Title: CpG stimulation versus mock treatment in mouse MutuDC dendritic cells (1 to 199 of 796)

MutuDC cells are a mouse line resembling type 1 conventional dendritic cells, which specialise in cross-presentation. Here they were stimulated with CpG, an unmethylated DNA motif that signals through Toll-like receptor 9 in endosomes and drives dendritic-cell maturation, and compared with mock-treated cells. CpG was one of the Toll-like receptor agonists that most strongly promoted proteolytic processing of the pore-forming protein perforin-2.

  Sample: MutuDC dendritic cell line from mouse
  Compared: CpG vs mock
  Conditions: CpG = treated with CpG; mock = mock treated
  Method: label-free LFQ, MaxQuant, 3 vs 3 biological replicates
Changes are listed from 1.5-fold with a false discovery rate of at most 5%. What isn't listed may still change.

Of 6312 proteins tested, 462 were higher and 334 lower in “CpG” than in “mock”.

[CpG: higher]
  Monocyte differentiation antigen CD14 (Cd14) [P10810]  130-fold, 3/3 agree, q=2e-05
  T-lymphocyte activation antigen CD80 (Cd80) [Q00609]  88-fold, 3/3 agree, q=7e-06
  2'-5'-oligoadenylate synthase 1A (Oas1a) [P11928]  66-fold, 3/3 agree, q=1e-05
  Fascin (Fscn1) [Q61553]  53-fold, 3/3 agree, q=0.003
  Methylcytosine dioxygenase TET2 (Tet2) [Q4JK59]  45-fold, 3/3 agree, q=4e-06
  3'-5' exoribonuclease HELZ2 (Helz2) [E9QAM5]  37-fold, 3/3 agree, q=2e-06
  Tumor necrosis factor ligand superfamily member 9 (Tnfsf9) [P41274]  36-fold, 3/3 agree, q=3e-05
  Leukocyte elastase inhibitor A (Serpinb1a) [Q9D154]  33-fold, 3/3 agree, q=8e-05
  Interferon-stimulated gene 20 kDa protein (Isg20) [Q9JL16]  32-fold, 3/3 agree, q=3e-05
  Guanylate-binding protein 2 (Gbp2) [Q9Z0E6]  30-fold, 3/3 agree, q=0.0006
  Schlafen family member 5 (Slfn5) [Q8CBA2]  26-fold, 3/3 agree, q=0.0001
  F-box only protein 11 (Fbxo11) [Q7TPD1]  25-fold, 3/3 agree, q=1e-05
  XIAP-associated factor 1 (Xaf1) [Q5NBU8]  25-fold, 3/3 agree, q=2e-05
  Interferon-induced helicase C domain-containing protein 1 (Ifih1) [Q8R5F7]  21-fold, 3/3 agree, q=3e-05
  SAM domain-containing protein SAMSN-1 (Samsn1) [P57725]  21-fold, 3/3 agree, q=2e-05
  Complement C1q subcomponent subunit C (C1qc) [Q02105]  19-fold, 3/3 agree, q=8e-05
  Syntaxin-11 (Stx11) [Q9D3G5]  18-fold, 3/3 agree, q=2e-05
  Ubl carboxyl-terminal hydrolase 18 (Usp18) [Q9WTV6]  18-fold, 3/3 agree, q=7e-05
  Ras-related protein Rab-20 (Rab20) [P35295]  18-fold, 3/3 agree, q=0.001
  Ubiquitin-like protein ISG15 (Isg15) [Q64339]  15-fold, 3/3 agree, q=4e-06
  ATP-dependent RNA helicase DHX58 (Dhx58) [Q99J87]  13-fold, 3/3 agree, q=0.0001
  FYN-binding protein 1 (Fyb1) [O35601]  12-fold, 3/3 agree, q=0.0005
  Bcl-2-like protein 1 (Bcl2l1) [Q64373]  11-fold, 3/3 agree, q=0.0009
  Lysine-specific demethylase 5C (Kdm5c) [P41230]  10-fold, 3/3 agree, q=1e-05
  Protein mono-ADP-ribosyltransferase PARP14 (Parp14) [Q2EMV9]  8.7-fold, 3/3 agree, q=3e-05
  Proteasome subunit beta type-5 (Psmb5) [O55234]  8.7-fold, 3/3 agree, q=0.001
  Tumor necrosis factor receptor superfamily member 5 (Cd40) [P27512]  8.6-fold, 3/3 agree, q=7e-05
  Tumor necrosis factor alpha-induced protein 2 (Tnfaip2) [Q61333]  7.9-fold, 3/3 agree, q=2e-06
  mRNA decay activator protein ZFP36L1 (Zfp36l1) [P23950]  7.5-fold, 3/3 agree, q=0.006
  Homocysteine-responsive endoplasmic reticulum-resident ubiquitin-like domain member 1 protein (Herpud1) [Q9JJK5]  7.3-fold, 3/3 agree, q=7e-05
  Transcription factor JunB (Junb) [P09450]  7.3-fold, 3/3 agree, q=5e-06
  Probable E3 ubiquitin-protein ligase IRF2BPL (Irf2bpl) [Q8K3X4]  7.3-fold, 3/3 agree, q=0.0003
  Plasminogen receptor (KT) (Plgrkt) [Q9D3P8]  7.3-fold, 3/3 agree, q=4e-06
  Ornithine decarboxylase (Odc1) [P00860]  7.2-fold, 3/3 agree, q=0.008
  Transcription factor RelB (Relb) [Q04863]  7.2-fold, 3/3 agree, q=0.0009
  Protein IMPACT (Impact) [O55091]  7.1-fold, 3/3 agree, q=0.002
  Fos-related antigen 2 (Fosl2) [P47930]  7-fold, 3/3 agree, q=0.007
  Cytohesin-4 (Cyth4) [Q80YW0]  6.9-fold, 3/3 agree, q=7e-05
  Fibronectin type-III domain-containing protein 3A (Fndc3a) [Q8BX90]  6.8-fold, 3/3 agree, q=0.0003
  High affinity immunoglobulin epsilon receptor subunit gamma (Fcer1g) [P20491]  6.7-fold, 3/3 agree, q=0.0007
  Low affinity immunoglobulin gamma Fc region receptor III-A (Fcgr4) [A0A0B4J1G0]  6.5-fold, 3/3 agree, q=0.0003
  Vacuolar fusion protein MON1 homolog B (Mon1b) [Q8BMQ8]  6.5-fold, 3/3 agree, q=0.007
  Natural resistance-associated macrophage protein 2 (Slc11a2) [P49282]  6.4-fold, 3/3 agree, q=0.0008
  Formin-binding protein 1-like (Fnbp1l) [Q8K012]  6.2-fold, 3/3 agree, q=0.002
  Cyclic AMP-dependent transcription factor ATF-6 alpha (Atf6) [F6VAN0]  6.2-fold, 3/3 agree, q=0.01
  Interferon-induced transmembrane protein 3 (Ifitm3) [Q9CQW9]  6-fold, 3/3 agree, q=8e-06
  Proto-oncogene c-Rel (Rel) [P15307]  6-fold, 3/3 agree, q=9e-06
  Sulfite oxidase, mitochondrial (Suox) [Q8R086]  5.8-fold, 3/3 agree, q=0.0005
  Sialidase-1 (Neu1) [O35657]  5.8-fold, 3/3 agree, q=0.008
  Glutathione S-transferase theta-3 (Gstt3) [Q99L20]  5.7-fold, 3/3 agree, q=0.0002
  D-dopachrome decarboxylase (Ddt) [O35215]  5.7-fold, 3/3 agree, q=7e-06
  CYFIP-related Rac1 interactor A (Cyria) [Q8BHZ0]  5.6-fold, 3/3 agree, q=8e-06
  Immunity-related GTPase family M protein 1 (Irgm1) [Q60766]  5.4-fold, 3/3 agree, q=3e-05
  Carbonic anhydrase 2 (Ca2) [P00920]  5.4-fold, 3/3 agree, q=2e-06
  E3 ubiquitin-protein ligase RNF213 (Rnf213) [E9Q555]  5.4-fold, 3/3 agree, q=5e-06
  PH domain leucine-rich repeat-containing protein phosphatase 1 (Phlpp1) [Q8CHE4]  5.4-fold, 3/3 agree, q=0.004
  Cytoplasmic polyadenylation element-binding protein 4 (Cpeb4) [Q7TN98]  5.2-fold, 3/3 agree, q=0.03
  Sorting nexin-20 (Snx20) [Q9D2Y5]  5.2-fold, 3/3 agree, q=0.003
  Nectin-2 (Nectin2) [P32507]  5.1-fold, 3/3 agree, q=0.0007
  Ubiquitin carboxyl-terminal hydrolase 40 (Usp40) [Q8BWR4]  4.7-fold, 3/3 agree, q=0.04
  Iron-responsive element-binding protein 2 (Ireb2) [Q811J3]  4.7-fold, 3/3 agree, q=0.002

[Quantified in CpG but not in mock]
  Interleukin-1 beta (Il1b) [P10749]  3/3 replicates
  Cis-aconitate decarboxylase (Acod1) [P54987]  3/3 replicates
  Argininosuccinate synthase (Ass1) [P16460]  3/3 replicates
  C-C motif chemokine 3 (Ccl3) [P10855]  3/3 replicates
  L-amino-acid oxidase (Il4i1) [O09046]  3/3 replicates
  Interleukin-1 receptor antagonist protein (Il1rn) [P25085]  3/3 replicates
  mRNA decay activator protein ZFP36 (Zfp36) [P22893]  3/3 replicates
  Protein mab-21-like 3 (Mab21L3) [Q8CI17]  3/3 replicates
  TNF receptor-associated factor 1 (Traf1) [P39428]  3/3 replicates
  Interferon-induced transmembrane protein 2 (Ifitm2) [Q99J93]  3/3 replicates
  Antiviral innate immune response effector IFIT1 (Ifit1) [Q64282]  3/3 replicates
  C-C motif chemokine 4 (Ccl4) [P14097]  3/3 replicates
  Neutrophil gelatinase-associated lipocalin (Lcn2) [P11672]  3/3 replicates
  NF-kappa-B inhibitor zeta (Nfkbiz) [Q9EST8]  3/3 replicates
  Complement C3 (C3) [P01027]  3/3 replicates
  Indoleamine 2,3-dioxygenase 1 (Ido1) [P28776]  3/3 replicates
  Adhesion G protein-coupled receptor E1 (Adgre1) [Q61549]  3/3 replicates
  RILP-like protein 2 (Rilpl2) [Q99LE1]  3/3 replicates
  Ceruloplasmin (Cp) [Q61147]  3/3 replicates
  Guanylate-binding protein 5 (Gbp5) [Q8CFB4]  3/3 replicates
  Interferon-induced very large GTPase 1 (Gvin1) [Q80SU7]  3/3 replicates
  Ladinin-1 (Lad1) [P57016]  3/3 replicates
  Exocyst complex component 3-like protein 4 (Exoc3l4) [Q6DIA2]  3/3 replicates
  Serum amyloid A-3 protein (Saa3) [P04918]  3/3 replicates
  T-cell-specific guanine nucleotide triphosphate-binding protein 1 (Tgtp1/Tgtp2) [Q62293]  3/3 replicates
  Cytokine receptor common subunit beta (Csf2rb) [P26955]  3/3 replicates
  Early activation antigen CD69 (Cd69) [P37217]  3/3 replicates
  CCAAT/enhancer-binding protein beta (Cebpb) [P28033]  3/3 replicates
  Complement C1q subcomponent subunit B (C1qb) [P14106]  3/3 replicates
  Disintegrin and metalloproteinase domain-containing protein 8 (Adam8) [Q05910]  3/3 replicates
  Interferon-induced protein with tetratricopeptide repeats 3 (Ifit3) [Q64345]  3/3 replicates
  C-C motif chemokine 22 (Ccl22) [O88430]  3/3 replicates
  Furin (Furin) [P23188]  3/3 replicates
  Interleukin-27 subunit beta (Ebi3) [O35228]  3/3 replicates
  B-cell lymphoma 3 protein homolog (Bcl3) [Q9Z2F6]  3/3 replicates
  Programmed cell death 1 ligand 1 (Cd274) [Q9EP73]  3/3 replicates
  Complement C1q subcomponent subunit A (C1qa) [P98086]  3/3 replicates
  C-type lectin domain family 2 member D (Clec2d) [Q91V08]  3/3 replicates
  Nuclear receptor subfamily 4 group A member 3 (Nr4a3) [Q9QZB6]  3/3 replicates
  Interferon-induced protein with tetratricopeptide repeats 2 (Ifit2) [Q64112]  3/3 replicates
  Antiviral innate immune response receptor RIG-I (Rigi) [Q6Q899]  3/3 replicates
  Solute carrier family 15 member 3 (Slc15a3) [Q8BPX9]  3/3 replicates
  Transmembrane protein 176B (Tmem176b) [Q9R1Q6]  3/3 replicates
  Transmembrane protein 176A (Tmem176a) [Q9DCS1]  3/3 replicates
  PR domain zinc finger protein 1 (Prdm1) [Q60636]  3/3 replicates
  PHD finger protein 11A (Phf11a) [Q8BVM9]  3/3 replicates
  C-C motif chemokine 5 (Ccl5) [P30882]  3/3 replicates
  Interleukin-1 alpha (Il1a) [P01582]  3/3 replicates
  H2.0-like homeobox protein (Hlx) [Q61670]  3/3 replicates
  TNF receptor-associated factor 3 (Traf3) [Q60803]  3/3 replicates
  Transcription factor Maf (Maf) [P54843]  3/3 replicates
  Nuclear factor interleukin-3-regulated protein (Nfil3) [O08750]  3/3 replicates
  Spermine oxidase (Smox) [Q99K82]  3/3 replicates
  PHD finger protein 11 (Phf11) [A6H5X4]  3/3 replicates
  Carbonic anhydrase 13 (Ca13) [Q9D6N1]  3/3 replicates
  Membrane-spanning 4-domains subfamily A member 6C (Ms4a6c) [Q99N08]  3/3 replicates
  Programmed cell death 1 ligand 2 (Pdcd1lg2) [Q9WUL5]  3/3 replicates
  Class E basic helix-loop-helix protein 40 (Bhlhe40) [O35185]  3/3 replicates
  G-protein coupled receptor 171 (Gpr171) [Q8BG55]  3/3 replicates
  Inhibitor of nuclear factor kappa-B kinase subunit epsilon (Ikbke) [Q9R0T8]  3/3 replicates
  Protein Aster-A (Gramd1a) [Q8VEF1]  3/3 replicates

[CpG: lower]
  Interleukin-1 receptor type 2 (Il1r2) [P27931]  35-fold, 3/3 agree, q=0.002
  Integrin beta-7 (Itgb7) [P26011]  30-fold, 2/2 agree, q=0.0003
  Low-density lipoprotein receptor-related protein 5 (Lrp5) [Q91VN0]  24-fold, 3/3 agree, q=8e-05
  Interferon regulatory factor 8 (Irf8) [P23611]  20-fold, 3/3 agree, q=2e-06
  Toll-like receptor 12 (Tlr12) [Q6QNU9]  17-fold, 3/3 agree, q=0.0004
  Protein MCM10 homolog (Mcm10) [Q0VBD2]  15-fold, 3/3 agree, q=0.001
  Glutaminyl-peptide cyclotransferase (Qpct) [Q9CYK2]  14-fold, 2/2 agree, q=0.0009
  Disintegrin and metalloproteinase domain-containing protein 19 (Adam19) [O35674]  12-fold, 2/2 agree, q=0.002
  Transcription factor E2F8 (E2f8) [Q58FA4]  11-fold, 3/3 agree, q=0.04
  Fibroblast growth factor receptor 1 (Fgfr1) [P16092]  9-fold, 3/3 agree, q=0.008
  Neuropilin-1 (Nrp1) [P97333]  8.2-fold, 3/3 agree, q=0.003
  Claspin (Clspn) [Q80YR7]  7.5-fold, 3/3 agree, q=0.004
  Geminin (Gmnn) [O88513]  6.3-fold, 2/2 agree, q=0.01
  RCC1 and BTB domain-containing protein 2 (Rcbtb2) [Q99LJ7]  6.3-fold, 3/3 agree, q=0.02
  Fanconi anemia group D2 protein homolog (Fancd2) [Q80V62]  6.3-fold, 3/3 agree, q=0.002
  Thymidine kinase, cytosolic (Tk1) [P04184]  6.2-fold, 2/2 agree, q=0.03
  Interleukin-1 receptor-associated kinase 4 (Irak4) [Q8R4K2]  6.1-fold, 2/2 agree, q=0.0006
  DDB1- and CUL4-associated factor 12 (Dcaf12) [Q8BGZ3]  6-fold, 3/3 agree, q=0.003
  Cingulin-like protein 1 (Cgnl1) [Q6AW69]  5.8-fold, 3/3 agree, q=0.02
  SH2B adapter protein 2 (Sh2b2) [Q9JID9]  5.8-fold, 3/3 agree, q=0.01
  Rho guanine nucleotide exchange factor 10 (Arhgef10) [Q8C033]  5.3-fold, 3/3 agree, q=0.002
  Shugoshin 1 (Sgo1) [Q9CXH7]  5.1-fold, 2/2 agree, q=0.007
  Leucine-rich repeat serine/threonine-protein kinase 2 (Lrrk2) [Q5S006]  5.1-fold, 3/3 agree, q=0.04
  G2/mitotic-specific cyclin-B1 (Ccnb1) [P24860]  4.9-fold, 3/3 agree, q=0.003
  Nucleolar and spindle-associated protein 1 (Nusap1) [Q9ERH4]  4.9-fold, 3/3 agree, q=0.02
  Prolyl 3-hydroxylase 2 (P3h2) [Q8CG71]  4.8-fold, 3/3 agree, q=0.02
  Centromere-associated protein E (Cenpe) [Q6RT24]  4.7-fold, 3/3 agree, q=0.004
  Transcription factor IIIA (Gtf3a) [Q8VHT7]  4.7-fold, 2/2 agree, q=0.02
  Death-associated protein kinase 2 (Dapk2) [Q8VDF3]  4.5-fold, 2/2 agree, q=0.02
  Protein CBFA2T3 (Cbfa2t3) [O54972]  4.5-fold, 3/3 agree, q=0.003
  Neuroepithelial cell-transforming gene 1 protein (Net1) [Q9Z206]  4.4-fold, 3/3 agree, q=0.005
  PCNA-associated factor (Pclaf) [Q9CQX4]  4.2-fold, 3/3 agree, q=0.003
  Myoferlin (Myof) [Q69ZN7]  4.1-fold, 3/3 agree, q=0.04
  Semaphorin-4C (Sema4c) [Q64151]  4.1-fold, 3/3 agree, q=0.005
  Tissue alpha-L-fucosidase (Fuca1) [Q99LJ1]  4.1-fold, 3/3 agree, q=0.003
  Small kinetochore-associated protein (Knstrn) [Q9D9Z1]  4.1-fold, 3/3 agree, q=0.004
  Protein ECT2 (Ect2) [Q07139]  3.9-fold, 2/2 agree, q=0.04
  TBC1 domain family member 31 (Tbc1d31) [Q6NXY1]  3.9-fold, 2/2 agree, q=0.003
  Cell division cycle protein 20 homolog (Cdc20) [Q9JJ66]  3.8-fold, 3/3 agree, q=0.01
  FERM, ARHGEF and pleckstrin domain-containing protein 2 (Farp2) [Q91VS8]  3.8-fold, 2/2 agree, q=0.005
  Enhancer of filamentation 1 (Nedd9) [O35177]  3.7-fold, 2/2 agree, q=0.002
  CUE domain-containing protein 2 (Cuedc2) [Q9CXX9]  3.7-fold, 3/3 agree, q=0.003
  S-adenosyl-L-methionine-dependent tRNA 4-demethylwyosine synthase TYW1 (Tyw1) [Q8BJM7]  3.7-fold, 3/3 agree, q=0.02
  Cell division cycle-associated protein 3 (Cdca3) [Q99M54]  3.6-fold, 3/3 agree, q=0.004
  Nuclear factor 1 X-type (Nfix) [P70257]  3.6-fold, 3/3 agree, q=0.02
  DNA polymerase epsilon catalytic subunit A (Pole) [Q9WVF7]  3.6-fold, 3/3 agree, q=0.0002
  Cyclic GMP-AMP phosphodiesterase SMPDL3A (Smpdl3a) [P70158]  3.6-fold, 2/2 agree, q=0.003
  Serine/threonine-protein kinase Nek6 (Nek6) [Q9ES70]  3.5-fold, 3/3 agree, q=0.002
  Transmembrane protein 79 (Tmem79) [Q9D709]  3.5-fold, 3/3 agree, q=0.001
  H-2 class II histocompatibility antigen, E-B beta chain (H2-Eb1) [P04230]  3.5-fold, 3/3 agree, q=7e-05
  Dual specificity protein kinase TTK (Ttk) [P35761]  3.4-fold, 2/2 agree, q=0.008
  Lysozyme C-2 (Lyz2) [P08905]  3.4-fold, 3/3 agree, q=0.005
  Dual specificity protein phosphatase 10 (Dusp10) [Q9ESS0]  3.4-fold, 3/3 agree, q=0.0006
  Epithelial-stromal interaction protein 1 (Epsti1) [Q8VDI1]  3.4-fold, 3/3 agree, q=0.006
  Sperm-associated antigen 5 (Spag5) [Q7TME2]  3.3-fold, 2/2 agree, q=0.006
  Kinesin-like protein KIF23 (Kif23) [E9Q5G3]  3.3-fold, 3/3 agree, q=0.0002
  WD repeat-containing protein 76 (Wdr76) [A6PWY4]  3.2-fold, 3/3 agree, q=0.001
  Aurora kinase A (Aurka) [P97477]  3.2-fold, 3/3 agree, q=0.0005
  Ribonuclease K6 (Rnase6) [Q9D244]  3.2-fold, 2/2 agree, q=0.006
  RAS guanyl-releasing protein 4 (Rasgrp4) [Q8BTM9]  3.2-fold, 3/3 agree, q=0.005
  Fanconi anemia group I protein homolog (Fanci) [Q8K368]  3.2-fold, 3/3 agree, q=0.01

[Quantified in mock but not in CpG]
  15-hydroxyprostaglandin dehydrogenase [NAD(+)] (Hpgd) [Q8VCC1]  3/3 replicates
  Dipeptidase 2 (Dpep2) [Q8C255]  3/3 replicates
  F-box only protein 5 (Fbxo5) [Q7TSG3]  3/3 replicates
  Complement factor H (Cfh) [P06909]  3/3 replicates
  Transforming growth factor-beta-induced protein ig-h3 (Tgfbi) [P82198]  3/3 replicates
  Activin receptor type-1-like (Acvrl1) [Q61288]  3/3 replicates
  Semaphorin-6D (Sema6d) [Q76KF0]  3/3 replicates
  G2/mitotic-specific cyclin-B2 (Ccnb2) [P30276]  3/3 replicates
  C-type lectin domain family 9 member A (Clec9a) [Q8BRU4]  3/3 replicates
  Protein sprouty homolog 4 (Spry4) [Q9WTP2]  3/3 replicates
  Protein PIMREG (Pimreg) [Q8BFY7]  3/3 replicates
  Dystroglycan 1 (Dag1) [Q62165]  3/3 replicates
  Multiple C2 and transmembrane domain-containing protein 1 (Mctp1) [E9PV86]  3/3 replicates
  Endonuclease 8-like 3 (Neil3) [Q8K203]  3/3 replicates
  Cell division cycle-associated 7-like protein (Cdca7l) [Q922M5]  3/3 replicates
  E3 ubiquitin-protein ligase MARCHF1 (Marchf1) [Q6NZQ8]  3/3 replicates

The rise in costimulatory molecules (Cd80, Cd40, Tnfsf9), interferon-stimulated proteins (Oas1a, Isg15, Ifit1, Rigi) and cytokines such as interleukin-1 beta, Ccl3 and Ccl4 is a typical maturation programme. Proliferation proteins such as Mcm10, E2f8, cyclin B1 and thymidine kinase 1 fall, consistent with activated cells leaving the cell cycle. Irf8 and Tlr12 also decrease, and Clec9a was detected only in mock-treated cells.